== Gm973, Predicted gene 973, Mus musculus [E9Q295] ==

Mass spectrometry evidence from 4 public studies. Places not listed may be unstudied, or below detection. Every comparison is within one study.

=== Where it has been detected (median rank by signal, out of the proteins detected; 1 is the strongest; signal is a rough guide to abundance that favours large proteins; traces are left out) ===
abscess interface (Mus musculus with Staphylococcus aureus)	#1000 of 2200 (1 study)
heart left ventricle	#1800 of 5100 (1 study)
kidney cortex	#1100 of 1800 (1 study)
kidney abscess (Mus musculus with Staphylococcus aureus)	#1300 of 2100 (1 study)
MH22a cells	#4000 of 6300 (1 study)

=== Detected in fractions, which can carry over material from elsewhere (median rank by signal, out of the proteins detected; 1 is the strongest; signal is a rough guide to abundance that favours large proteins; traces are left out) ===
striatum, synaptosomes	#560 of 7800 (1 study)